Cationic metabolites in mouse C2C12 muscle cells carrying an inactive FOXO1-ER fusion

Mouse C2C12 muscle cells were engineered to express FOXO1 fused to a modified estrogen receptor domain, which keeps the transcription factor inactive until tamoxifen is added. These are the vehicle-treated control cells, harvested two days after reaching confluence plus a further 24 h of culture. Their polar extracts were profiled by capillary electrophoresis–mass spectrometry in positive mode, which captures amino acids, amines and other cationic small molecules.

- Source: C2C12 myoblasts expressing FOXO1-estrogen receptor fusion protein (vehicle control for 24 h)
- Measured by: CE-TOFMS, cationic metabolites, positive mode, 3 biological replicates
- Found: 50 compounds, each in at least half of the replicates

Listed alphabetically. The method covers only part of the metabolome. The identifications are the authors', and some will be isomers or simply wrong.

- 1-Methylnicotinamide
- 2-Aminoisobutyric acid or 2-Aminobutyric acid
- 3-Guanidinopropionic acid
- 5-Aminovaleric acid
- Alanine
- Aminoacetone
- Arginine
- Asparagine
- Aspartic acid
- beta-Alanine
- Betaine
- CAR 4:0
- Carnitine
- Choline
- Creatine
- Cystathionine or Hypotaurine
- Ethanolamine
- GABA
- gamma-Butyrobetaine
- Glutamic acid
- Glutamine
- Glutathione
- Glutathione disulfide
- Glycerol
- Glycerophosphocholine
- Glycine
- Guanidoacetic acid
- Histidine
- Hydroxyproline
- Isoleucine
- Leucine
- Lysine
- Methionine
- Methionine sulfoxide
- O-Acetylcarnitine
- O-Acetylhomoserine or 2-Aminoadipic acid
- Ophthalmic acid
- Ornithine
- Phenylalanine
- Phosphorylcholine
- Proline
- S-Adenosylmethionine
- Serine
- Spermidine
- Taurine
- Threonine
- Tryptophan
- Tyrosine
- Urea
- Valine

The list covers most of the protein amino acids together with muscle-related energy metabolites such as creatine, its precursor guanidoacetic acid, carnitine, gamma-butyrobetaine and short-chain acylcarnitines. Glutathione, its oxidized form and ophthalmic acid are also present. Some entries are isomers the method could not separate and are reported as alternatives.